**BT_4487, Putative membrane-bound lytic murein transglycosylase in Bacteroides thetaiotaomicron [Q89Z90]**

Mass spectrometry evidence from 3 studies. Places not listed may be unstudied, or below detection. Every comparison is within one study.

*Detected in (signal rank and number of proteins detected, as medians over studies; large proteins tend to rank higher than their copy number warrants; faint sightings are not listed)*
cultured cells (Bacteroides thetaiotaomicron with Agathobacter rectalis) [no. 930 of 2000 (1 study)]
cultured cells [no. 1100 of 2000 (3 studies, 940 to 1200)]

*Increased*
BT1221 (G6PDH) deletion vs wild type, in whole cells of Bacteroides thetaiotaomicron VPI-5482: 2.3× (n=6)
rokA (glucokinase) deletion vs wild type, in whole cells of Bacteroides thetaiotaomicron VPI-5482: 2× (n=5)
rokA deletion in ppGpp0 background vs ppGpp0 alone, in whole cells of Bacteroides thetaiotaomicron VPI-5482: 1.6× (n=6)